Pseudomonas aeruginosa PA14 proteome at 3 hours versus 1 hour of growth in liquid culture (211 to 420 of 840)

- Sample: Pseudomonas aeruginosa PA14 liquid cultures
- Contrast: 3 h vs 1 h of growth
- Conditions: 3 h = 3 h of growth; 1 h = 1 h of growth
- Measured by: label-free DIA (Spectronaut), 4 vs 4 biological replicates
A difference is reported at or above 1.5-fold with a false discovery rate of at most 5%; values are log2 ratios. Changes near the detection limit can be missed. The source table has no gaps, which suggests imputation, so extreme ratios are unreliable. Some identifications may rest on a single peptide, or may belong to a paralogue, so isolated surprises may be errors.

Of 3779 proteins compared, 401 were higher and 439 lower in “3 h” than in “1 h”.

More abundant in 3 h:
id	description	log2_ratio	same_direction_in
PA14_71440		+1.1	4/4
PA14_41170		+1.1	4/4
PA14_34660		+1.1	4/4
PA14_57425		+1.0	4/4
PA14_42310		+1.0	4/4
PA14_72220	Amino acid abc transporter substrate-binding paat family protein	+1.0	4/4
PA14_26530		+1.0	4/4
PA14_04030	Putative lysophospholipase	+1.0	4/4
trmD	tRNA (guanine-N(1)-)-methyltransferase	+1.0	4/4
PA14_13680	Putative short-chain dehydrogenase	+1.0	4/4
PA14_03800		+1.0	4/4
lnt	Apolipoprotein N-acyltransferase	+1.0	4/4
PA14_23810	Putative aspartate-semialdehyde dehydrogenase	+1.0	4/4
PA14_63080		+1.0	4/4
PA14_21230		+1.0	4/4
PA14_57110	Small-conductance mechanosensitive channel	+1.0	4/4
PA14_69990		+1.0	4/4
PA14_23070		+1.0	4/4
PA14_68710		+1.0	4/4
PA14_24700	DUF469 domain-containing protein	+1.0	4/4
PA14_31040	Putative cation efflux system protein	+1.0	4/4
PA14_35270	Putative cytochrome c	+1.0	4/4
PA14_44370		+1.0	4/4
PA14_16360	Putative oxidase	+1.0	4/4
PA14_52010	DnaA regulatory inactivator Hda	+1.0	4/4
PA14_38395	Resistance-Nodulation-Cell Division (RND) multidrug efflux membrane fusion protein	+1.0	4/4
PA14_55770		+1.0	4/4
thrB	Homoserine kinase	+1.0	4/4
PA14_63800		+1.0	4/4
PA14_66720		+1.0	4/4
PA14_53500	OmpA-like domain-containing protein	+1.0	4/4
arnA	Bifunctional polymyxin resistance protein ArnA	+1.0	4/4
PA14_27500		+1.0	4/4
PA14_56870	DUF1513 domain-containing protein	+1.0	4/4
PA14_04860		+1.0	4/4
PA14_52770		+1.0	4/4
PA14_71840	Outer membrane assembly lipoprotein YfiO	+1.0	4/4
PA14_06450		+1.0	4/4
PA14_53020		+0.9	4/4
PA14_57870	Intermembrane phospholipid transport system permease protein MlaE	+0.9	4/4
PA14_25960		+0.9	4/4
PA14_24530		+0.9	4/4
PA14_08030	Putative phage baseplate assembly protein	+0.9	4/4
PA14_10480	Putative transcriptional regulator	+0.9	4/4
PA14_61130	Putative cytochrome c	+0.9	4/4
rpoZ	DNA-directed RNA polymerase subunit omega	+0.9	4/4
thyA	Thymidylate synthase	+0.9	4/4
PA14_56360	Ribbon-helix-helix domain-containing protein	+0.9	4/4
gltX	Glutamate--tRNA ligase	+0.9	4/4
PA14_21730		+0.9	4/4
PA14_17960		+0.9	4/4
PA14_43810	Putative cytochrome c	+0.9	4/4
PA14_51390		+0.9	4/4
PA14_30180		+0.9	4/4
sthA	Soluble pyridine nucleotide transhydrogenase	+0.9	4/4
PA14_71870		+0.9	4/4
hslO	33 kDa chaperonin	+0.9	4/4
PA14_58550		+0.9	4/4
PA14_21650	Uncharacterized protein	+0.9	4/4
PA14_71750	Putative transcriptional regulator, LysR family	+0.9	4/4
PA14_26510		+0.9	4/4
PA14_65560		+0.9	4/4
dppB	Di/tripeptide transport system permease protein DppB	+0.9	4/4
PA14_61990	Chromosome partitioning protein ParA	+0.9	4/4
PA14_42390		+0.9	4/4
PA14_56060		+0.9	4/4
PA14_44650	Uncharacterized protein	+0.9	4/4
mtnA	Methylthioribose-1-phosphate isomerase	+0.9	4/4
PA14_23430	Putative heparinase	+0.9	4/4
PA14_61480		+0.9	4/4
secB	Protein-export protein SecB	+0.9	4/4
PA14_05340		+0.9	4/4
PA14_23890	Putative DedD protein	+0.9	4/4
prfC	Peptide chain release factor 3	+0.9	4/4
PA14_38770	Putative dipeptidyl aminopeptidase	+0.9	4/4
metXS	Homoserine O-succinyltransferase	+0.9	4/4
PA14_60890		+0.9	4/4
argA	Amino-acid acetyltransferase	+0.9	4/4
PA14_17260		+0.9	4/4
PA14_43850		+0.9	4/4
PA14_23290		+0.8	4/4
trmA	tRNA/tmRNA (uracil-C(5))-methyltransferase	+0.8	4/4
PA14_45520	Putative plasmid partitioning protein	+0.8	4/4
PA14_28730	Putative transcriptional regulator	+0.8	4/4
PA14_61360	Putative acetyltransferase	+0.8	4/4
PA14_14680		+0.8	4/4
PA14_50140		+0.8	4/4
PA14_50860	Collagen-like protein	+0.8	4/4
PA14_63030		+0.8	4/4
PA14_04930		+0.8	4/4
PA14_27490	Uncharacterized protein	+0.8	4/4
PA14_68620	Phosphatidic acid phosphatase type 2/haloperoxidase domain-containing protein	+0.8	4/4
glyQ	Glycine--tRNA ligase alpha subunit	+0.8	4/4
PA14_46620	Putative pyridine nucleotide-disulphide oxidoreductase	+0.8	4/4
PA14_15580	site-specific DNA-methyltransferase (adenine-specific)	+0.8	4/4
PA14_63550		+0.8	4/4
PA14_16830	DUF4197 domain-containing protein	+0.8	4/4
PA14_45960		+0.8	4/4
PA14_66200		+0.8	4/4
PA14_57670		+0.8	4/4
PA14_05460		+0.8	4/4
PA14_51530		+0.8	4/4
panB2	3-methyl-2-oxobutanoate hydroxymethyltransferase 2	+0.8	4/4
PA14_02140	ATP-binding protein	+0.8	4/4
PA14_25690		+0.8	4/4

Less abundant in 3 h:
id	description	log2_ratio	same_direction_in
PA14_38590		-1.5	4/4
PA14_69470		-1.5	4/4
PA14_19910		-1.5	4/4
PA14_03490	Putative decarboxylase	-1.5	4/4
PA14_53290		-1.5	4/4
PA14_49990	Transcriptional regulator SutA RNAP-binding domain-containing protein	-1.5	4/4
PA14_66460	Putative universal stress protein	-1.5	4/4
PA14_50880	Probable outer membrane protein	-1.5	4/4
PA14_41440		-1.5	4/4
PA14_31810		-1.5	4/4
mdcC	Malonate decarboxylase acyl carrier protein	-1.4	4/4
PA14_09320		-1.4	4/4
PA14_60700		-1.4	4/4
PA14_37710		-1.4	4/4
PA14_57950	Ribosome hibernation promoting factor	-1.4	4/4
PA14_38550		-1.4	4/4
PA14_18140		-1.4	4/4
PA14_51830	Probable dna-binding stress protein	-1.4	4/4
PA14_14975	DUF937 domain-containing protein	-1.4	4/4
PA14_19660		-1.4	4/4
PA14_12840	Possible acetyltransferase, GNAT family	-1.4	4/4
PA14_53110	Probable oxidoreductase	-1.4	4/4
PA14_02220	Putative chemotaxis transducer	-1.4	4/4
PA14_38640		-1.4	4/4
PA14_58860	DUF3094 domain-containing protein	-1.4	4/4
PA14_31540		-1.4	4/4
PA14_59840	Uncharacterized protein	-1.4	4/4
PA14_02260		-1.4	4/4
PA14_21030		-1.4	4/4
PA14_44311	Thioester reductase (TE) domain-containing protein	-1.4	4/4
msrA	Peptide methionine sulfoxide reductase MsrA	-1.3	4/4
PA14_62680	CsbD-like domain-containing protein	-1.3	4/4
PA14_21340		-1.3	4/4
PA14_49870		-1.3	4/4
PA14_09300		-1.3	4/4
PA14_71900	YjiS-like domain-containing protein	-1.3	4/4
PA14_66850		-1.3	4/4
PA14_46970		-1.3	4/4
PA14_09400		-1.3	4/4
PA14_24970	Probable lipid kinase YegS-like	-1.3	4/4
PA14_58330	DUF541 domain-containing protein	-1.3	4/4
PA14_66875		-1.3	4/4
PA14_26190	Alpha/beta hydrolase	-1.3	4/4
PA14_01560		-1.3	4/4
PA14_27070	Putative membrane protein	-1.3	4/4
PA14_56220	Putative universal stress protein	-1.3	4/4
PA14_34520		-1.3	4/4
PA14_67240		-1.3	4/4
PA14_15860	Putative NUDIX hydrolase	-1.3	4/4
PA14_58080	Putative carbon-nitrogen hydrolase	-1.3	4/4
PA14_26350	Putative metallo-beta-lactamase family protein	-1.2	4/4
PA14_07660	UPF0229 protein PA14_07660	-1.2	4/4
hscB	Co-chaperone protein HscB homolog	-1.2	4/4
PA14_68440	Putative oxidoreductase, molybdopterin-binding	-1.2	4/4
PA14_24980	MOSC domain-containing protein	-1.2	4/4
PA14_33160	Uncharacterized protein PA14_33160	-1.2	4/4
PA14_69200		-1.2	4/4
PA14_09410		-1.2	4/4
PA14_38530		-1.2	4/4
PA14_44820	5-hydroxyisourate hydrolase	-1.2	4/4
PA14_16370	Putative membrane protein	-1.2	4/4
PA14_31510	Putative short-chain dehydrogenase	-1.2	4/4
amiE	Aliphatic amidase	-1.2	4/4
PA14_17580	Xylulose 5-phosphate/Fructose 6-phosphate phosphoketolase N-terminal domain-containing protein	-1.2	4/4
PA14_48760		-1.2	4/4
PA14_38340	Putative ring-cleaving dioxygenase	-1.2	4/4
PA14_41030	SnoaL-like domain-containing protein	-1.2	4/4
PA14_27730		-1.2	4/4
PA14_41590		-1.2	4/4
PA14_51880		-1.2	4/4
PA14_51980	Arsenate reductase	-1.2	4/4
PA14_42130	Putative proteasome-type protease	-1.2	4/4
PA14_21850	Putative transcriptional regulator	-1.2	4/4
PA14_44290		-1.2	4/4
PA14_40830		-1.2	4/4
PA14_69370		-1.2	4/4
PA14_68350		-1.1	4/4
PA14_61040		-1.1	4/4
PA14_51860	HIT domain-containing protein	-1.1	4/4
plsY	Glycerol-3-phosphate acyltransferase	-1.1	4/4
PA14_53300	Thioredoxin peroxidase	-1.1	4/4
PA14_10500		-1.1	4/4
PA14_20900	Putative MFS transporter	-1.1	4/4
PA14_04100	DUF4399 domain-containing protein	-1.1	4/4
PA14_49260		-1.1	4/4
PA14_22780		-1.1	4/4
PA14_19860	Protein SirB1 N-terminal domain-containing protein	-1.1	4/4
PA14_37530	Putative hydrolase	-1.1	4/4
PA14_63270	Putative short-chain dehydrogenase	-1.1	4/4
PA14_53220		-1.1	4/4
PA14_19900	Pyruvate dehydrogenase E1 component subunit alpha	-1.1	4/4
PA14_24760		-1.1	4/4
PA14_04550		-1.1	4/4
PA14_24770	DUF883 domain-containing protein	-1.1	4/4
PA14_64920	Putative methyl-accepting chemotaxis protein	-1.1	4/4
PA14_26280	Putative chemotaxis transducer	-1.1	4/4
PA14_64470	MOSC domain-containing protein	-1.1	4/4
PA14_55080	Exonuclease VII large subunit C-terminal domain-containing protein	-1.1	4/4
PA14_27230	Putative transcriptional regulator, MarR family	-1.1	4/4
PA14_38460		-1.1	4/4
PA14_70600		-1.1	4/4
PA14_63250		-1.1	4/4
csy3	CRISPR-associated protein Csy3	-1.1	4/4
PA14_15840	L,D-TPase catalytic domain-containing protein	-1.1	4/4
PA14_32280	Immunity protein Imm33 domain-containing protein	-1.1	4/4